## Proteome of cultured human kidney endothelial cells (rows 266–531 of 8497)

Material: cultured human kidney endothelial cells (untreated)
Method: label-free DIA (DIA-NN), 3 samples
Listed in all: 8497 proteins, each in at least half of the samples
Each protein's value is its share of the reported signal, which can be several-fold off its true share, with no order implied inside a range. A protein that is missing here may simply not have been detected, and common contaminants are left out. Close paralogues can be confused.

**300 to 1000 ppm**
ACLY – ATP-citrate synthase [P53396]
ACOT7 – Cytosolic acyl coenzyme A thioester hydrolase [O00154]
AHCY – Adenosylhomocysteinase [P23526]
AHNAK2 – Protein AHNAK2 [Q8IVF2]
AKR1A1 – Aldo-keto reductase family 1 member A1 [P14550]
ALG2 – Alpha-1,3/1,6-mannosyltransferase ALG2 [Q9H553]
ANP32A – Acidic leucine-rich nuclear phosphoprotein 32 family member A [P39687]
ANP32B – Acidic leucine-rich nuclear phosphoprotein 32 family member B [Q92688]
APRT – Adenine phosphoribosyltransferase [P07741]
ARCN1 – Coatomer subunit delta [P48444]
ARF3/ARF1 – ADP-ribosylation factor 3 [P61204]
ARF4 – ADP-ribosylation factor 4 [P18085]
ARHGDIB – Rho GDP-dissociation inhibitor 2 [P52566]
ARPC1B – Actin-related protein 2/3 complex subunit 1B [O15143]
ARPC2 – Actin-related protein 2/3 complex subunit 2 [O15144]
ARPC3 – Actin-related protein 2/3 complex subunit 3 [O15145]
ARPC5 – Actin-related protein 2/3 complex subunit 5 [O15511]
ATP1A1 – Sodium/potassium-transporting ATPase subunit alpha-1 [P05023]
ATP5MG – ATP synthase F(0) complex subunit g, mitochondrial [O75964]
ATP5PO – ATP synthase peripheral stalk subunit OSCP, mitochondrial [P48047]
ATP6V0C – V-type proton ATPase 16 kDa proteolipid subunit c [P27449]
BANF1 – Barrier-to-autointegration factor [O75531]
BAX – Apoptosis regulator BAX [Q07812]
BCAP31 – B-cell receptor-associated protein 31 [P51572]
BSG – Basigin [P35613]
C1QBP – Complement component 1 Q subcomponent-binding protein, mitochondrial [Q07021]
CAPN2 – Calpain-2 catalytic subunit [P17655]
CAPNS1 – Calpain small subunit 1 [P04632]
CAPZA1 – F-actin-capping protein subunit alpha-1 [P52907]
CAPZB – F-actin-capping protein subunit beta [P47756]
CCT2 – T-complex protein 1 subunit beta [P78371]
CCT3 – T-complex protein 1 subunit gamma [P49368]
CCT4 – T-complex protein 1 subunit delta [P50991]
CCT5 – T-complex protein 1 subunit epsilon [P48643]
CCT6A – T-complex protein 1 subunit zeta [P40227]
CCT7 – T-complex protein 1 subunit eta [Q99832]
CD44 – CD44 antigen [P16070]
CDC42 – Cell division control protein 42 homolog [P60953]
CLIC4 – Chloride intracellular channel protein 4 [Q9Y696]
CLTA – Clathrin light chain A [P09496]
CMPK1 – UMP-CMP kinase [P30085]
CNTNAP1 – Contactin-associated protein 1 [P78357]
COL18A1 – Collagen alpha-1(XVIII) chain [P39060]
COPA – Coatomer subunit alpha [P53621]
COPB2 – Coatomer subunit beta' [P35606]
CORO1C – Coronin-1C [Q9ULV4]
COTL1 – Coactosin-like protein [Q14019]
COX4I1 – Cytochrome c oxidase subunit 4 isoform 1, mitochondrial [P13073]
COX5B – Cytochrome c oxidase subunit 5B, mitochondrial [P10606]
COX6C – Cytochrome c oxidase subunit 6C [P09669]
COX7C – Cytochrome c oxidase subunit 7C, mitochondrial [P15954]
CSE1L – Exportin-2 [P55060]
CSTB – Cystatin-B [P04080]
CTTN – Src substrate cortactin [Q14247]
CYB5R3 – NADH-cytochrome b5 reductase 3 [P00387]
DBI – Acyl-CoA-binding protein [P07108]
DBN1 – Drebrin [Q16643]
DDOST – Dolichyl-diphosphooligosaccharide--protein glycosyltransferase 48 kDa subunit [P39656]
DDT – D-dopachrome decarboxylase [P30046]
DDX3X/DDX3Y – ATP-dependent RNA helicase DDX3X [O00571]
DHX9 – ATP-dependent RNA helicase A [Q08211]
DNAJB4 – DnaJ homolog subfamily B member 4 [Q9UDY4]
DPYSL2 – Dihydropyrimidinase-related protein 2 [Q16555]
DSTN – Destrin [P60981]
DYNC1H1 – Cytoplasmic dynein 1 heavy chain 1 [Q14204]
EEA1 – Early endosome antigen 1 [Q15075]
EHD4 – EH domain-containing protein 4 [Q9H223]
EIF3K – Eukaryotic translation initiation factor 3 subunit K [Q9UBQ5]
EIF4A1 – Eukaryotic initiation factor 4A-I [P60842]
EIF6 – Eukaryotic translation initiation factor 6 [P56537]
ENG – Endoglin [P17813]
EPPK1/PLEC – Epiplakin [P58107]
ERH – Enhancer of rudimentary homolog [P84090]
ERP29 – Endoplasmic reticulum resident protein 29 [P30040]
ESD – S-formylglutathione hydrolase [P10768]
ETFA – Electron transfer flavoprotein subunit alpha, mitochondrial [P13804]
EWSR1 – RNA-binding protein EWS [Q01844]
EZR – Ezrin [P15311]
FBL – rRNA 2'-O-methyltransferase fibrillarin [P22087]
FERMT3 – Fermitin family homolog 3 [Q86UX7]
FKBP10 – Peptidyl-prolyl cis-trans isomerase FKBP10 [Q96AY3]
FKBP2 – Peptidyl-prolyl cis-trans isomerase FKBP2 [P26885]
FLNC – Filamin-C [Q14315]
FUS – RNA-binding protein FUS [P35637]
G3BP1 – Ras GTPase-activating protein-binding protein 1 [Q13283]
G6PD – Glucose-6-phosphate 1-dehydrogenase [P11413]
GDF15 – Growth/differentiation factor 15 [Q99988]
GIMAP4 – GTPase IMAP family member 4 [Q9NUV9]
GLO1 – Lactoylglutathione lyase [Q04760]
GLRX3 – Glutaredoxin-3 [O76003]
GLUD1 – Glutamate dehydrogenase 1, mitochondrial [P00367]
GNAI2 – Guanine nucleotide-binding protein G(i) subunit alpha-2 [P04899]
GNS – N-acetylglucosamine-6-sulfatase [P15586]
GOT2 – Aspartate aminotransferase, mitochondrial [P00505]
GPX1 – Glutathione peroxidase 1 [P07203]
GRN – Progranulin [P28799]
GSN – Gelsolin [P06396]
H1-2 – Histone H1.2 [P16403]
H2AZ1/H2AZ2 – Histone H2A.Z [P0C0S5]
H2BC20P/H2BC19P – Putative histone H2B type 2-C [Q6DN03]
HADHA – Trifunctional enzyme subunit alpha, mitochondrial [P40939]
HADHB – Trifunctional enzyme subunit beta, mitochondrial [P55084]
HEXB – Beta-hexosaminidase subunit beta [P07686]
HHIP – Hedgehog-interacting protein [Q96QV1]
HINT1 – Adenosine 5'-monophosphoramidase HINT1 [P49773]
HLA-A – HLA class I histocompatibility antigen, A alpha chain [P04439]
HM13 – Signal peptide peptidase [Q8TCT9]
HMOX1 – Heme oxygenase 1 [P09601]
HNRNPA3 – Heterogeneous nuclear ribonucleoprotein A3 [P51991]
HNRNPDL – Heterogeneous nuclear ribonucleoprotein D-like [O14979]
HNRNPL – Heterogeneous nuclear ribonucleoprotein L [P14866]
HNRNPUL2 – Heterogeneous nuclear ribonucleoprotein U-like protein 2 [Q1KMD3]
HSPA1A/HSPA1B – Heat shock 70 kDa protein 1A [P0DMV8]
HSPA1L – Heat shock 70 kDa protein 1-like [P34931]
HSPA4 – Heat shock 70 kDa protein 4 [P34932]
HTRA1 – Serine protease HTRA1 [Q92743]
HYOU1 – Hypoxia up-regulated protein 1 [Q9Y4L1]
IDH1 – Isocitrate dehydrogenase [NADP] cytoplasmic [O75874]
ILF2 – Interleukin enhancer-binding factor 2 [Q12905]
ILVBL – 2-hydroxyacyl-CoA lyase 2 [A1L0T0]
IQGAP1 – Ras GTPase-activating-like protein IQGAP1 [P46940]
KCTD12 – BTB/POZ domain-containing protein KCTD12 [Q96CX2]
KHDRBS1 – KH domain-containing, RNA-binding, signal transduction-associated protein 1 [Q07666]
KHSRP – Far upstream element-binding protein 2 [Q92945]
KPNB1 – Importin subunit beta-1 [Q14974]
LASP1 – LIM and SH3 domain protein 1 [Q14847]
LMAN2 – Vesicular integral-membrane protein VIP36 [Q12907]
LRRC59 – Leucine-rich repeat-containing protein 59 [Q96AG4]
LYPLA1 – Acyl-protein thioesterase 1 [O75608]
LYPLA2 – Acyl-protein thioesterase 2 [O95372]
MACROH2A1 – Core histone macro-H2A.1 [O75367]
MAP4 – Microtubule-associated protein 4 [P27816]
MARCKS – Myristoylated alanine-rich C-kinase substrate [P29966]
MGST2 – Microsomal glutathione S-transferase 2 [Q99735]
MTPN – Myotrophin [P58546]
MYO1C – Unconventional myosin-Ic [O00159]
NACA – Nascent polypeptide-associated complex subunit alpha, muscle-specific form [E9PAV3]
NANS – N-acetylneuraminate-9-phosphate synthase [Q9NR45]
NAP1L1 – Nucleosome assembly protein 1-like 1 [P55209]
NEDD8 – Ubiquitin-like protein NEDD8 [Q15843]
NME1 – Nucleoside diphosphate kinase A [P15531]
NME2P1/NME2 – Putative nucleoside diphosphate kinase [O60361]
NONO – Non-POU domain-containing octamer-binding protein [Q15233]
NPC2 – NPC intracellular cholesterol transporter 2 [P61916]
NT5E – 5'-nucleotidase [P21589]
NUTF2 – Nuclear transport factor 2 [P61970]
OLA1 – Obg-like ATPase 1 [Q9NTK5]
PABPC1 – Polyadenylate-binding protein 1 [P11940]
PCBP2 – Poly(rC)-binding protein 2 [Q15366]
PCBP3/PCBP1/PCBP2 – Poly(rC)-binding protein 3 [P57721]
PDCD6IP – Programmed cell death 6-interacting protein [Q8WUM4]
PEBP1 – Phosphatidylethanolamine-binding protein 1 [P30086]
PECAM1 – Platelet endothelial cell adhesion molecule [P16284]
PEPD – Xaa-Pro dipeptidase [P12955]
PFKP – ATP-dependent 6-phosphofructokinase, platelet type [Q01813]
PHB1 – Prohibitin 1 [P35232]
PHB2 – Prohibitin-2 [Q99623]
PPA1 – Inorganic pyrophosphatase [Q15181]
PPA2 – Inorganic pyrophosphatase 2, mitochondrial [Q9H2U2]
PPME1 – Protein phosphatase methylesterase 1 [Q9Y570]
PPP2R1A – Serine/threonine-protein phosphatase 2A 65 kDa regulatory subunit A alpha isoform [P30153]
PRDX2 – Peroxiredoxin-2 [P32119]
PRDX3 – Thioredoxin-dependent peroxide reductase, mitochondrial [P30048]
PRKDC – DNA-dependent protein kinase catalytic subunit [P78527]
PROCR – Endothelial protein C receptor [Q9UNN8]
PRXL2A – Peroxiredoxin-like 2A [Q9BRX8]
PSMA7 – Proteasome subunit alpha type-7 [O14818]
PSMB1 – Proteasome subunit beta type-1 [P20618]
PSMB2 – Proteasome subunit beta type-2 [P49721]
PSMC1 – 26S proteasome regulatory subunit 4 [P62191]
PSME1 – Proteasome activator complex subunit 1 [Q06323]
PTBP1 – Polypyrimidine tract-binding protein 1 [P26599]
RAB11A/RAB11B – Ras-related protein Rab-11A [P62491]
RAB7A – Ras-related protein Rab-7a [P51149]
RAC1 – Ras-related C3 botulinum toxin substrate 1 [P63000]
RAC2 – Ras-related C3 botulinum toxin substrate 2 [P15153]
RANBP1 – Ran-specific GTPase-activating protein [P43487]
RAP1B/RAP1A – Ras-related protein Rap-1b [P61224]
RBM3 – RNA-binding protein 3 [P98179]
RHOA – Transforming protein RhoA [P61586]
RPL15 – Large ribosomal subunit protein eL15 [P61313]
RPL18A – Large ribosomal subunit protein eL20 [Q02543]
RPL30 – Large ribosomal subunit protein eL30 [P62888]
RPL5 – Large ribosomal subunit protein uL18 [P46777]
RPLP1 – Large ribosomal subunit protein P1 [P05386]
RPN1 – Dolichyl-diphosphooligosaccharide--protein glycosyltransferase subunit 1 [P04843]
RPS11 – Small ribosomal subunit protein uS17 [P62280]
RPS15 – Small ribosomal subunit protein uS19 [P62841]
RPS24 – Small ribosomal subunit protein eS24 [P62847]
RPS27/RPS27L – Small ribosomal subunit protein eS27 [P42677]
RPS28 – Small ribosomal subunit protein eS28 [P62857]
RPS29 – Small ribosomal subunit protein uS14 [P62273]
RPS7 – Small ribosomal subunit protein eS7 [P62081]
SCARB2 – Lysosome membrane protein 2 [Q14108]
SCP2 – Sterol carrier protein 2 [P22307]
SEC22B – Vesicle-trafficking protein SEC22b [O75396]
SEC31A – Protein transport protein Sec31A [O94979]
SEC61B – Protein transport protein Sec61 subunit beta [P60468]
SEPTIN2 – Septin-2 [Q15019]
SEPTIN7 – Septin-7 [Q16181]
SERPINB6 – Serpin B6 [P35237]
SFPQ – Splicing factor, proline- and glutamine-rich [P23246]
SND1 – Staphylococcal nuclease domain-containing protein 1 [Q7KZF4]
SNRNP70 – U1 small nuclear ribonucleoprotein 70 kDa [P08621]
SNRPD2 – Small nuclear ribonucleoprotein Sm D2 [P62316]
SNRPE – Small nuclear ribonucleoprotein E [P62304]
SNU13 – NHP2-like protein 1 [P55769]
SNX3 – Sorting nexin-3 [O60493]
SPARC – SPARC [P09486]
SPTAN1 – Spectrin alpha chain, non-erythrocytic 1 [Q13813]
SRA1 – Steroid receptor RNA activator 1 [Q9HD15]
SRSF1 – Serine/arginine-rich splicing factor 1 [Q07955]
SRSF7 – Serine/arginine-rich splicing factor 7 [Q16629]
SSR1 – Translocon-associated protein subunit alpha [P43307]
SSR4 – Translocon-associated protein subunit delta [P51571]
ST13 – Hsc70-interacting protein [P50502]
STOM – Stomatin [P27105]
SUB1 – Activated RNA polymerase II transcriptional coactivator p15 [P53999]
SURF4 – Surfeit locus protein 4 [O15260]
TBCA – Tubulin-specific chaperone A [O75347]
TCP1 – T-complex protein 1 subunit alpha [P17987]
TFPI2 – Tissue factor pathway inhibitor 2 [P48307]
TNPO1 – Transportin-1 [Q92973]
TOLLIP – Toll-interacting protein [Q9H0E2]
TPT1 – Translationally-controlled tumor protein [P13693]
TUBB4A/TUBB4B – Tubulin beta-4A chain [P04350]
TUFM – Elongation factor Tu, mitochondrial [P49411]
TXN – Thioredoxin [P10599]
TXNDC17 – Thioredoxin domain-containing protein 17 [Q9BRA2]
UBE2L3 – Ubiquitin-conjugating enzyme E2 L3 [P68036]
UBE2N – Ubiquitin-conjugating enzyme E2 N [P61088]
UBE2V1 – Ubiquitin-conjugating enzyme E2 variant 1 [Q13404]
VAPA – Vesicle-associated membrane protein-associated protein A [Q9P0L0]
VCL – Vinculin [P18206]
VDAC2 – Non-selective voltage-gated ion channel VDAC2 [P45880]
VPS26A – Vacuolar protein sorting-associated protein 26A [O75436]
XRCC6 – X-ray repair cross-complementing protein 6 [P12956]
YWHAB – 14-3-3 protein beta/alpha [P31946]
YWHAE – 14-3-3 protein epsilon [P62258]
YWHAG – 14-3-3 protein gamma [P61981]
YWHAQ – 14-3-3 protein theta [P27348]

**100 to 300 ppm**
ACAT1 – Acetyl-CoA acetyltransferase, mitochondrial [P24752]
APMAP – Adipocyte plasma membrane-associated protein [Q9HDC9]
COPB1 – Coatomer subunit beta [P53618]
CORO1B – Coronin-1B [Q9BR76]
DPYSL3 – Dihydropyrimidinase-related protein 3 [Q14195]
ELAVL1 – ELAV-like protein 1 [Q15717]
FASN – Fatty acid synthase [P49327]
FUBP1 – Far upstream element-binding protein 1 [Q96AE4]
H1-0 – Histone H1.0 [P07305]
HK1 – Hexokinase-1 [P19367]
IMPDH2 – Inosine-5'-monophosphate dehydrogenase 2 [P12268]
MAPK1 – Mitogen-activated protein kinase 1 [P28482]
MARS1 – Methionine--tRNA ligase, cytoplasmic [P56192]
PCNA – Proliferating cell nuclear antigen [P12004]
PLBD2 – Putative phospholipase B-like 2 [Q8NHP8]
PPP1CB – Serine/threonine-protein phosphatase PP1-beta catalytic subunit [P62140]
PPP2CB/PPP2CA – Serine/threonine-protein phosphatase 2A catalytic subunit beta isoform [P62714]
PRMT1 – Protein arginine N-methyltransferase 1 [Q99873]
RALA – Ras-related protein Ral-A [P11233]
RBBP4/RBBP7 – Histone-binding protein RBBP4 [Q09028]
SEC61G – Protein transport protein Sec61 subunit gamma [P60059]
SF3B1 – Splicing factor 3B subunit 1 [O75533]
SPTBN1 – Spectrin beta chain, non-erythrocytic 1 [Q01082]
TPD52L2 – Tumor protein D54 [O43399]
WARS1 – Tryptophan--tRNA ligase, cytoplasmic [P23381]